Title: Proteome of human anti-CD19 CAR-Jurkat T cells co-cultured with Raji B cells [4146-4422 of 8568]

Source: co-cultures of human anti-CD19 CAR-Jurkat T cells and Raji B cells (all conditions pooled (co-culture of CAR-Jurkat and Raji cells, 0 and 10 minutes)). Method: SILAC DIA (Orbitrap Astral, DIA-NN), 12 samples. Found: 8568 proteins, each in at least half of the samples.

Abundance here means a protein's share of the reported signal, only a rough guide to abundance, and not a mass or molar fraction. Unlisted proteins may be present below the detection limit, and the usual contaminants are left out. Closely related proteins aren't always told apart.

* TDP2 [O95551] | 35 ppm
* MRI1 [Q9BV20] | 35 ppm
* DIAPH2 [O60879] | 35 ppm
* SETD7 [Q8WTS6] | 35 ppm
* GMNN [O75496] | 35 ppm
* MUL1 [Q969V5] | 35 ppm
* ST6GAL1 [P15907] | 35 ppm
* KDM4A [O75164] | 35 ppm
* NISCH [Q9Y2I1] | 35 ppm
* GRK3 [P35626] | 35 ppm
* CEP131 [Q9UPN4] | 35 ppm
* ZER1 [Q7Z7L7] | 35 ppm
* VAMP7 [P51809] | 35 ppm
* PCYOX1L [Q8NBM8] | 35 ppm
* BLNK [Q8WV28] | 35 ppm
* EP300 [Q09472] | 35 ppm
* PAPPA2 [Q9BXP8] | 35 ppm
* ICE1 [Q9Y2F5] | 35 ppm
* PCBD2 [Q9H0N5] | 35 ppm
* PPM1F [P49593] | 35 ppm
* MAD1L1 [Q9Y6D9] | 35 ppm
* DESI1 [Q6ICB0] | 35 ppm
* KAT7 [O95251] | 35 ppm
* ELMO2 [Q96JJ3] | 35 ppm
* GRIPAP1 [Q4V328] | 35 ppm
* UACA [Q9BZF9] | 35 ppm
* CD1E [P15812] | 35 ppm
* TRIM26 [Q12899] | 35 ppm
* LRRFIP2 [Q9Y608] | 35 ppm
* NELFE [P18615] | 35 ppm
* TFEB [P19484] | 35 ppm
* ACTR10 [Q9NZ32] | 35 ppm
* SLC39A14 [Q15043] | 35 ppm
* TSEN34 [Q9BSV6] | 35 ppm
* TATDN1 [Q6P1N9] | 35 ppm
* NSUN6 [Q8TEA1] | 35 ppm
* UBL4A [P11441] | 35 ppm
* KNL1 [Q8NG31] | 35 ppm
* CAMSAP1 [Q5T5Y3] | 35 ppm
* LETMD1 [Q6P1Q0] | 35 ppm
* SLC4A2 [P04920] | 35 ppm
* ALG1 [Q9BT22] | 35 ppm
* CEP78 [Q5JTW2] | 35 ppm
* TERF2 [Q15554] | 35 ppm
* KMT2C [Q8NEZ4] | 35 ppm
* EEF2K [O00418] | 35 ppm
* COX15 [Q7KZN9] | 35 ppm
* STAP1 [Q9ULZ2] | 35 ppm
* HSD17B8 [Q92506] | 34 ppm
* RMND1 [Q9NWS8] | 34 ppm
* SPOUT1 [Q5T280] | 34 ppm
* MTMR3 [Q13615] | 34 ppm
* MKRN2 [Q9H000] | 34 ppm
* SPO11 [Q9Y5K1] | 34 ppm
* CSNK1E [P49674] | 34 ppm
* NAA38 [Q9BRA0] | 34 ppm
* MOCS2 [O96007] | 34 ppm
* INCENP [Q9NQS7] | 34 ppm
* CNOT6L [Q96LI5] | 34 ppm
* SMIM8 [Q96KF7] | 34 ppm
* NUDT4 [Q9NZJ9] | 34 ppm
* ZNF532 [Q9HCE3] | 34 ppm
* PELI1 [Q96FA3] | 34 ppm
* FGD3 [Q5JSP0] | 34 ppm
* GOLPH3 [Q9H4A6] | 34 ppm
* CRTAP [O75718] | 34 ppm
* KDM5A [P29375] | 34 ppm
* ZMYM2 [Q9UBW7] | 34 ppm
* PRXL2A [Q9BRX8] | 34 ppm
* UHRF2 [Q96PU4] | 34 ppm
* PEX3 [P56589] | 34 ppm
* CUSTOS [Q96C57] | 34 ppm
* GIT1 [Q9Y2X7] | 34 ppm
* SMG9 [Q9H0W8] | 34 ppm
* SUMF2 [Q8NBJ7] | 34 ppm
* SC5D [O75845] | 34 ppm
* DNAJC12 [Q9UKB3] | 34 ppm
* RAD18 [Q9NS91] | 34 ppm
* CDC45 [O75419] | 34 ppm
* PCNX2 [A6NKB5] | 34 ppm
* ATXN3 [P54252] | 34 ppm
* SEC24D [O94855] | 34 ppm
* MYD88 [Q99836] | 34 ppm
* TSPO [P30536] | 34 ppm
* SLC30A9 [Q6PML9] | 34 ppm
* IFRD2 [Q12894] | 34 ppm
* JPH1 [Q9HDC5] | 34 ppm
* SLC25A32 [Q9H2D1] | 34 ppm
* CHAC2 [Q8WUX2] | 34 ppm
* NUSAP1 [Q9BXS6] | 34 ppm
* CYTH1 [Q15438] | 34 ppm
* MYO1D [O94832] | 34 ppm
* ADD1 [P35611] | 34 ppm
* ARL11 [Q969Q4] | 34 ppm
* CXorf38 [Q8TB03] | 34 ppm
* PPP4R2 [Q9NY27] | 34 ppm
* CTCF [P49711] | 34 ppm
* HNRNPLL [Q8WVV9] | 34 ppm
* PTK7 [Q13308] | 34 ppm
* PRXL2B [Q8TBF2] | 34 ppm
* UBXN4 [Q92575] | 34 ppm
* KYNU [Q16719] | 34 ppm
* PRKAR2B [P31323] | 34 ppm
* XXYLT1 [Q8NBI6] | 34 ppm
* PHC2 [Q8IXK0] | 34 ppm
* DALRD3 [Q5D0E6] | 34 ppm
* SLC30A1 [Q9Y6M5] | 34 ppm
* NME7 [Q9Y5B8] | 33 ppm
* GIMAP1 [Q8WWP7] | 33 ppm
* TTI1 [O43156] | 33 ppm
* COG8 [Q96MW5] | 33 ppm
* CWC27 [Q6UX04] | 33 ppm
* ADD3 [Q9UEY8] | 33 ppm
* NADK2 [Q4G0N4] | 33 ppm
* PPP4R3B [Q5MIZ7] | 33 ppm
* MFN1 [Q8IWA4] | 33 ppm
* INTS5 [Q6P9B9] | 33 ppm
* SLFN5 [Q08AF3] | 33 ppm
* RASA3 [Q14644] | 33 ppm
* CHD3 [Q12873] | 33 ppm
* MICALL1 [Q8N3F8] | 33 ppm
* RMDN3 [Q96TC7] | 33 ppm
* CDK2AP1 [O14519] | 33 ppm
* DNAJB4 [Q9UDY4] | 33 ppm
* ALG13 [Q9NP73] | 33 ppm
* CKAP4 [Q07065] | 33 ppm
* FBXL6 [Q8N531] | 33 ppm
* METTL2B [Q6P1Q9] | 33 ppm
* TP63 [Q9H3D4] | 33 ppm
* PPM1H [Q9ULR3] | 33 ppm
* TIMM21 [Q9BVV7] | 33 ppm
* TOMM40L [Q969M1] | 33 ppm
* TRUB1 [Q8WWH5] | 33 ppm
* PEX10 [O60683] | 33 ppm
* MON2 [Q7Z3U7] | 33 ppm
* FXR2 [P51116] | 33 ppm
* DNAJC17 [Q9NVM6] | 33 ppm
* NAA16 [Q6N069] | 33 ppm
* TEX10 [Q9NXF1] | 33 ppm
* RPS19BP1 [Q86WX3] | 33 ppm
* ADGRG1 [Q9Y653] | 33 ppm
* DPM3 [Q9P2X0] | 33 ppm
* AKAP1 [Q92667] | 33 ppm
* MCRIP2 [Q9BUT9] | 33 ppm
* TUBB4A [P04350] | 33 ppm
* SETD1A [O15047] | 33 ppm
* GALE [Q14376] | 33 ppm
* MOCS1 [Q9NZB8] | 33 ppm
* BRD3 [Q15059] | 33 ppm
* CHEK2 [O96017] | 33 ppm
* EEFSEC [P57772] | 33 ppm
* MRPL30 [Q8TCC3] | 33 ppm
* TUBAL3 [A6NHL2] | 33 ppm
* WWC3 [Q9ULE0] | 33 ppm
* AGO2 [Q9UKV8] | 33 ppm
* SH3BP1 [Q9Y3L3] | 33 ppm
* ATRX [P46100] | 33 ppm
* DHX35 [Q9H5Z1] | 33 ppm
* ERCC5 [P28715] | 33 ppm
* ISCA2 [Q86U28] | 33 ppm
* FLI1 [Q01543] | 33 ppm
* ECSIT [Q9BQ95] | 33 ppm
* MLST8 [Q9BVC4] | 33 ppm
* CCDC137 [Q6PK04] | 33 ppm
* CD5 [P06127] | 33 ppm
* FAM111A [Q96PZ2] | 33 ppm
* ZFP64 [Q9NTW7] | 33 ppm
* CBR4 [Q8N4T8] | 33 ppm
* FOXK2 [Q01167] | 33 ppm
* VPS33A [Q96AX1] | 32 ppm
* VCPIP1 [Q96JH7] | 32 ppm
* TIMM22 [Q9Y584] | 32 ppm
* CEP44 [Q9C0F1] | 32 ppm
* AMPD3 [Q01432] | 32 ppm
* ULBP2 [Q9BZM5] | 32 ppm
* NDUFB1 [O75438] | 32 ppm
* MIS18A [Q9NYP9] | 32 ppm
* INTS14 [Q96SY0] | 32 ppm
* ANAPC4 [Q9UJX5] | 32 ppm
* ARIH2 [O95376] | 32 ppm
* NUMB [P49757] | 32 ppm
* SCML2 [Q9UQR0] | 32 ppm
* MND1 [Q9BWT6] | 32 ppm
* GLIPR2 [Q9H4G4] | 32 ppm
* NOSIP [Q9Y314] | 32 ppm
* PIGQ [Q9BRB3] | 32 ppm
* TMEM70 [Q9BUB7] | 32 ppm
* PAX5 [Q02548] | 32 ppm
* CC2D1B [Q5T0F9] | 32 ppm
* NOPCHAP1 [Q8N5I9] | 32 ppm
* PHF3 [Q92576] | 32 ppm
* PARPBP [Q9NWS1] | 32 ppm
* RABEPK [Q7Z6M1] | 32 ppm
* NFATC2 [Q13469] | 32 ppm
* CD79A [P11912] | 32 ppm
* RNF25 [Q96BH1] | 32 ppm
* HEBP1 [Q9NRV9] | 32 ppm
* TBC1D5 [Q92609] | 32 ppm
* TARBP1 [Q13395] | 32 ppm
* NXT2 [Q9NPJ8] | 32 ppm
* EEPD1 [Q7L9B9] | 32 ppm
* TEX30 [Q5JUR7] | 32 ppm
* IKBKB [O14920] | 32 ppm
* YEATS4 [O95619] | 32 ppm
* FERMT2 [Q96AC1] | 32 ppm
* CEP128 [Q6ZU80] | 32 ppm
* XYLB [O75191] | 32 ppm
* NFYB [P25208] | 32 ppm
* COMMD9 [Q9P000] | 32 ppm
* VMA12 [Q8N511] | 32 ppm
* MTRR [Q9UBK8] | 32 ppm
* ABCB7 [O75027] | 32 ppm
* SDE2 [Q6IQ49] | 32 ppm
* RABAC1 [Q9UI14] | 32 ppm
* HDAC7 [Q8WUI4] | 32 ppm
* TRIM56 [Q9BRZ2] | 32 ppm
* TRIM9 [Q9C026] | 32 ppm
* PAWR [Q96IZ0] | 32 ppm
* TACC3 [Q9Y6A5] | 32 ppm
* PLD2 [O14939] | 32 ppm
* ARFIP2 [P53365] | 32 ppm
* USP36 [Q9P275] | 32 ppm
* TOE1 [Q96GM8] | 32 ppm
* CPEB4 [Q17RY0] | 32 ppm
* YJU2B [P13994] | 32 ppm
* TOLLIP [Q9H0E2] | 32 ppm
* FBXO30 [Q8TB52] | 32 ppm
* NRF1 [Q16656] | 32 ppm
* GTF2H2C [Q6P1K8] | 32 ppm
* DECR2 [Q9NUI1] | 31 ppm
* AHDC1 [Q5TGY3] | 31 ppm
* UBE2E1 [P51965] | 31 ppm
* CTSA [P10619] | 31 ppm
* TOR1A [O14656] | 31 ppm
* CDCA7 [Q9BWT1] | 31 ppm
* ACSF2 [Q96CM8] | 31 ppm
* CENPC [Q03188] | 31 ppm
* MCM3AP [O60318] | 31 ppm
* MRFAP1 [Q9Y605] | 31 ppm
* NDUFB8 [O95169] | 31 ppm
* INPP4A [Q96PE3] | 31 ppm
* PHKG2 [P15735] | 31 ppm
* HIVEP1 [P15822] | 31 ppm
* MED16 [Q9Y2X0] | 31 ppm
* OVCA2 [Q8WZ82] | 31 ppm
* ATP1B1 [P05026] | 31 ppm
* AFG2B [Q9BVQ7] | 31 ppm
* MPC2 [O95563] | 31 ppm
* FBXW11 [Q9UKB1] | 31 ppm
* STX18 [Q9P2W9] | 31 ppm
* TBC1D4 [O60343] | 31 ppm
* CDYL [Q9Y232] | 31 ppm
* ZNF770 [Q6IQ21] | 31 ppm
* EFR3A [Q14156] | 31 ppm
* ARMC10 [Q8N2F6] | 31 ppm
* MBLAC2 [Q68D91] | 31 ppm
* APOBR [Q0VD83] | 31 ppm
* MAP7D1 [Q3KQU3] | 31 ppm
* CPPED1 [Q9BRF8] | 31 ppm
* NR3C1 [P04150] | 31 ppm
* ECE1 [P42892] | 31 ppm
* ORC2 [Q13416] | 31 ppm
* PIP5K1B [O14986] | 31 ppm
* ANKRD12 [Q6UB98] | 31 ppm
* STX5 [Q13190] | 31 ppm
* WDR4 [P57081] | 31 ppm
* PDRG1 [Q9NUG6] | 31 ppm
* PPP1R9B [Q96SB3] | 31 ppm
* ZZEF1 [O43149] | 31 ppm
* ITSN2 [Q9NZM3] | 31 ppm
* ARID1B [Q8NFD5] | 31 ppm
* DUS1L [Q6P1R4] | 31 ppm
* KMO [O15229] | 31 ppm
* COX16 [Q9P0S2] | 31 ppm
* ANKS1A [Q92625] | 31 ppm
* CLIP2 [Q9UDT6] | 31 ppm
* RIOK2 [Q9BVS4] | 31 ppm